**Equus caballus PALM2AKAP2, PALM2 and AKAP2 fusion [A0A5F5PXH7]**

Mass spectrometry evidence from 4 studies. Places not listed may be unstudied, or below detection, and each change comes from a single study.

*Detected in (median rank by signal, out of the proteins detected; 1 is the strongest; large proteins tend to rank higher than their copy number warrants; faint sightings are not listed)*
- myofibroblasts: no. 420 of 3200 (1 study)
- superficial digital flexor tendon: no. 1300 of 4600 (1 study)
- deep digital flexor tendon: no. 1200 of 3900 (1 study)
- left atrium: no. 1100 of 2800 (2 studies, 890 to 1200)
- common digital extensor tendon: no. 1300 of 3800 (1 study)
- right atrium: no. 1200 of 3000 (1 study)
- left ventricle: no. 1200 of 2700 (1 study)